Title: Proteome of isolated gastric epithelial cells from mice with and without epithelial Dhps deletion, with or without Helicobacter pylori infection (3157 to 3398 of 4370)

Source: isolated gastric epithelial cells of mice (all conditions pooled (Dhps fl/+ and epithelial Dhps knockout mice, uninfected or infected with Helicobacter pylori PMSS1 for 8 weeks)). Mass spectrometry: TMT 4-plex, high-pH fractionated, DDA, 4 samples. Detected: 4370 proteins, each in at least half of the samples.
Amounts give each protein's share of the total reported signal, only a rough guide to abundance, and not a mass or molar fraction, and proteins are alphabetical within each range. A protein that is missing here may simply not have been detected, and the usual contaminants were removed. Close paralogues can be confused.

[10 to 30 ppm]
  Bola1 BolA-like protein 1
  Clcn5 H(+)/Cl(-) exchange transporter 5
  Dcaf13 DDB1- and CUL4-associated factor 13
  Dpf2 Zinc finger protein ubi-d4
  Eloc Elongin-C
  Gtf3c1 General transcription factor 3C polypeptide 1
  Nap1l1 Nucleosome assembly protein 1-like 1
  Nop14 Nucleolar protein 14
  Pelo Protein pelota homolog
  Ppp4r3a Serine/threonine-protein phosphatase 4 regulatory subunit 3A
  Ptk2b Protein-tyrosine kinase 2-beta
  Slc25a40 Mitochondrial glutathione transporter SLC25A40
  Tigar Fructose-2,6-bisphosphatase TIGAR

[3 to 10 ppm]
  Abcb9 ABC-type oligopeptide transporter ABCB9
  Adnp Activity-dependent neuroprotector homeobox protein
  Adrm1 Proteasomal ubiquitin receptor ADRM1
  Agfg1 Arf-GAP domain and FG repeat-containing protein 1
  Agrn Agrin
  Aip AH receptor-interacting protein
  Aldh3b2 Aldehyde dehydrogenase family 3 member B2
  Alg3 Dol-P-Man:Man(5)GlcNAc(2)-PP-Dol alpha-1,3-mannosyltransferase
  Alox5ap Arachidonate 5-lipoxygenase-activating protein
  Amfr E3 ubiquitin-protein ligase AMFR
  Antkmt Adenine nucleotide translocase lysine N-methyltransferase
  Aoc3 Amine oxidase [copper-containing] 3
  Arhgap27 Rho GTPase-activating protein 27
  Arhgef12 Rho guanine nucleotide exchange factor 12
  Arhgef18 Rho guanine nucleotide exchange factor 18
  Ascc1 Activating signal cointegrator 1 complex subunit 1
  Ash2l Set1/Ash2 histone methyltransferase complex subunit ASH2
  Atp9a Probable phospholipid-transporting ATPase IIA
  Bag6 Large proline-rich protein BAG6
  Bop1 Ribosome biogenesis protein BOP1
  Bud31 Protein BUD31 homolog
  C2cd2 C2 domain-containing protein 2
  C2cd2l Phospholipid transfer protein C2CD2L
  Casp3 Caspase-3
  Cavin2 Caveolae-associated protein 2
  Cbfb Core-binding factor subunit beta
  Ccdc127 Coiled-coil domain-containing protein 127
  Ccdc167 Coiled-coil domain-containing protein 167
  Cdkn2aip CDKN2A-interacting protein
  Cds2 Phosphatidate cytidylyltransferase 2
  Chd1 Chromodomain-helicase-DNA-binding protein 1
  Cherp Calcium homeostasis endoplasmic reticulum protein
  Chkb Choline/ethanolamine kinase
  Cmtm4 CKLF-like MARVEL transmembrane domain-containing protein 4
  Cnpy2 Protein canopy homolog 2
  Commd2 COMM domain-containing protein 2
  Commd4 COMM domain-containing protein 4
  Cpe Carboxypeptidase E
  Creb1 Cyclic AMP-responsive element-binding protein 1
  Csnk2b Casein kinase II subunit beta
  Cul4a Cullin-4A
  Cybc1 Cytochrome b-245 chaperone 1
  Cyp2b10 Cytochrome P450 2B10
  Cyp39a1 24-hydroxycholesterol 7-alpha-hydroxylase
  Dag1 Dystroglycan 1
  Dcun1d1 DCN1-like protein 1
  Ddx50 ATP-dependent RNA helicase DDX50
  Dguok Deoxyguanosine kinase, mitochondrial
  Dhrs13 Dehydrogenase/reductase SDR family member 13
  Dnajc28 DnaJ homolog subfamily C member 28
  Dock11 Dedicator of cytokinesis protein 11
  Dpagt1 UDP-N-acetylglucosamine--dolichyl-phosphate N-acetylglucosaminephosphotransferase
  Eif2b5 Translation initiation factor eIF2B subunit epsilon
  Eif4h Eukaryotic translation initiation factor 4H
  Elp1 Elongator complex protein 1
  Eml2 Echinoderm microtubule-associated protein-like 2
  Engase Cytosolic endo-beta-N-acetylglucosaminidase
  Enpp4 Bis(5'-adenosyl)-triphosphatase enpp4
  Epcam Epithelial cell adhesion molecule
  Eps8 Epidermal growth factor receptor kinase substrate 8
  Ergic2 Endoplasmic reticulum-Golgi intermediate compartment protein 2
  Exosc2 Exosome complex component RRP4
  Exosc9 Exosome complex component RRP45
  Fastkd2 FAST kinase domain-containing protein 2, mitochondrial
  Fhl2 Four and a half LIM domains protein 2
  Flnc Filamin-C
  Foxred1 FAD-dependent oxidoreductase domain-containing protein 1
  Gabarap Gamma-aminobutyric acid receptor-associated protein
  Gabarapl2 Gamma-aminobutyric acid receptor-associated protein-like 2
  Gabpa GA-binding protein alpha chain
  Gata4 Transcription factor GATA-4
  Gcc2 GRIP and coiled-coil domain-containing protein 2
  Gemin5 Gem-associated protein 5
  Get4 Golgi to ER traffic protein 4 homolog
  Gk5 Glycerol kinase 5
  Gldc Glycine dehydrogenase (decarboxylating), mitochondrial
  Gmpr GMP reductase 1
  Gnao1 Guanine nucleotide-binding protein G(o) subunit alpha
  Gng12 Guanine nucleotide-binding protein G(I)/G(S)/G(O) subunit gamma-12
  Gnl1 Guanine nucleotide-binding protein-like 1
  Grk2 Beta-adrenergic receptor kinase 1
  Hdgf Hepatoma-derived growth factor
  Hectd3 E3 ubiquitin-protein ligase HECTD3
  Hgsnat Heparan-alpha-glucosaminide N-acetyltransferase
  Hmbs Porphobilinogen deaminase
  Ighg2b Immunoglobulin heavy constant gamma 2B
  Impa2 Inositol monophosphatase 2
  Inpp5b Type II inositol 1,4,5-trisphosphate 5-phosphatase
  Inpp5k Inositol polyphosphate 5-phosphatase K
  Ints1 Integrator complex subunit 1
  Ints10 Integrator complex subunit 10
  Ints4 Integrator complex subunit 4
  Ipo9 Importin-9
  Itgb5 Integrin beta-5
  Kat7 Histone acetyltransferase KAT7
  Lamb3 Laminin subunit beta-3
  Larp4b La-related protein 4B
  Lgals7 Galectin-7
  Lin7c Protein lin-7 homolog C
  Lipe Hormone-sensitive lipase
  Lmcd1 LIM and cysteine-rich domains protein 1
  Lsm12 Protein LSM12
  Lyplal1 Lysophospholipase-like protein 1
  Mak16 Protein MAK16 homolog
  Manbal Protein MANBAL
  Marchf5 E3 ubiquitin-protein ligase MARCHF5
  Mblac2 Acyl-coenzyme A thioesterase MBLAC2
  Mgat1 Alpha-1,3-mannosyl-glycoprotein 2-beta-N-acetylglucosaminyltransferase
  Mgmt Methylated-DNA--protein-cysteine methyltransferase
  Micall2 MICAL-like protein 2
  Mrpl24 Large ribosomal subunit protein uL24m
  Mrpl49 Large ribosomal subunit protein mL49
  Mrpl55 Large ribosomal subunit protein mL55
  Mrps21 Small ribosomal subunit protein bS21m
  Mrrf Ribosome-recycling factor, mitochondrial
  Mst1r Macrophage-stimulating protein receptor
  Nck2 Cytoplasmic protein NCK2
  Necap1 Adaptin ear-binding coat-associated protein 1
  Nek9 Serine/threonine-protein kinase Nek9
  Nemf Ribosome quality control complex subunit NEMF
  Nfkb2 Nuclear factor NF-kappa-B p100 subunit
  Nlrc4 NLR family CARD domain-containing protein 4
  Nmd3 60S ribosomal export protein NMD3
  Nmral1 NmrA-like family domain-containing protein 1
  Noc2l Nucleolar complex protein 2 homolog
  Nudt16 U8 snoRNA-decapping enzyme
  Nup214 Nuclear pore complex protein Nup214
  Nup35 Nucleoporin NUP35
  Nvl Nuclear valosin-containing protein-like
  Osbpl1a Oxysterol-binding protein-related protein 1
  Oxsm 3-oxoacyl-[acyl-carrier-protein] synthase, mitochondrial
  Pals2 Protein PALS2
  Paqr5 Membrane progestin receptor gamma
  Parp9 Protein mono-ADP-ribosyltransferase PARP9
  Pbk Lymphokine-activated killer T-cell-originated protein kinase
  Pex11b Peroxisomal membrane protein 11B
  Pex3 Peroxisomal biogenesis factor 3
  Phkb Phosphorylase b kinase regulatory subunit beta
  Phldb1 Pleckstrin homology-like domain family B member 1
  Pkn2 Serine/threonine-protein kinase N2
  Plch1 1-phosphatidylinositol 4,5-bisphosphate phosphodiesterase eta-1
  Pmvk Phosphomevalonate kinase
  Pnkd Probable thioesterase PNKD
  Pnkp Bifunctional polynucleotide phosphatase/kinase
  Pnlip Pancreatic triacylglycerol lipase
  Ppm1b Protein phosphatase 1B
  Ppm1k Protein phosphatase Mn(2+)-dependent 1K
  Ppp1r12a Protein phosphatase 1 regulatory subunit 12A
  Prkab1 5'-AMP-activated protein kinase subunit beta-1
  Prpf38a Pre-mRNA-splicing factor 38A
  Prss2 Anionic trypsin-2
  Pspc1 Paraspeckle component 1
  Pwp2 Periodic tryptophan protein 2 homolog
  Qdpr Dihydropteridine reductase
  Rab22a Ras-related protein Rab-22A
  Rabgef1 Rab5 GDP/GTP exchange factor
  Rabl3 Rab-like protein 3
  Rad50 DNA repair protein RAD50
  Rbm12 RNA-binding protein 12
  Rbm17 Splicing factor 45
  Rcor1 REST corepressor 1
  Rhob Rho-related GTP-binding protein RhoB
  Riok3 Serine/threonine-protein kinase RIO3
  Rnf31 E3 ubiquitin-protein ligase RNF31
  Rngtt mRNA-capping enzyme
  Rps27l Small ribosomal subunit protein eS27-like
  Rrs1 Ribosome biogenesis regulatory protein homolog
  S100a6 Protein S100-A6
  Sdcbp Syntenin-1
  Selenoo Protein adenylyltransferase SelO, mitochondrial
  Selenow Selenoprotein W
  Sema4b Semaphorin-4B
  Sephs1 Selenide, water dikinase 1
  Serinc2 Serine incorporator 2
  Serpina3k Serine protease inhibitor A3K
  Sh3bgrl2 SH3 domain-binding glutamic acid-rich-like protein 2
  Shmt1 Serine hydroxymethyltransferase, cytosolic
  Slc35b2 Adenosine 3'-phospho 5'-phosphosulfate transporter 1
  Smap2 Stromal membrane-associated protein 2
  Snrpe Small nuclear ribonucleoprotein E
  Srebf2 Sterol regulatory element-binding protein 2
  Srp9 Signal recognition particle 9 kDa protein
  Srsf4 Serine/arginine-rich splicing factor 4
  Ssh3 Protein phosphatase Slingshot homolog 3
  Stambp STAM-binding protein
  Stat5b Signal transducer and activator of transcription 5B
  Stk16 Serine/threonine-protein kinase 16
  Stk38l Serine/threonine-protein kinase 38-like
  Strbp Spermatid perinuclear RNA-binding protein
  Tapt1 Transmembrane anterior posterior transformation protein 1
  Tbc1d4 TBC1 domain family member 4
  Tff1 Trefoil factor 1
  Thoc5 THO complex subunit 5 homolog
  Thyn1 Thymocyte nuclear protein 1
  Timm29 Mitochondrial import inner membrane translocase subunit Tim29
  Tmc4 Voltage-gated chloride channel TMC4
  Tmed1 Transmembrane emp24 domain-containing protein 1
  Tmem120a Transmembrane protein 120A
  Tmem230 Transmembrane protein 230
  Tmem45b Transmembrane protein 45B
  Tmem62 Transmembrane protein 62
  Tmf1 TATA element modulatory factor
  Tomm34 Mitochondrial import receptor subunit TOM34
  Tradd Tumor necrosis factor receptor type 1-associated DEATH domain protein
  Trappc9 Trafficking protein particle complex subunit 9
  Triobp TRIO and F-actin-binding protein
  Tspan31 Tetraspanin-31
  Ttc19 Tetratricopeptide repeat protein 19, mitochondrial
  Ttc27 Tetratricopeptide repeat protein 27
  Ube3c Ubiquitin-protein ligase E3C
  Ube4b Ubiquitin conjugation factor E4 B
  Ubl5 Ubiquitin-like protein 5
  Ubxn1 UBX domain-containing protein 1
  Uevld Ubiquitin-conjugating enzyme E2 variant 3
  Upf2 Regulator of nonsense transcripts 2
  Upp1 Uridine phosphorylase 1
  Usp48 Ubiquitin carboxyl-terminal hydrolase 48
  Utp20 Small subunit processome component 20 homolog
  Vps16 Vacuolar protein sorting-associated protein 16 homolog
  Vps18 Vacuolar protein sorting-associated protein 18 homolog
  Vti1a Vesicle transport through interaction with t-SNAREs homolog 1A
  Wdr18 WD repeat-containing protein 18
  Xpnpep3 Xaa-Pro aminopeptidase 3
  Yif1b Protein YIF1B
  Yipf1 Protein YIPF1
  Yipf5 Protein YIPF5
  Ythdc1 YTH domain-containing protein 1
  Zfyve1 Zinc finger FYVE domain-containing protein 1
  Zng1 Zinc-regulated GTPase metalloprotein activator 1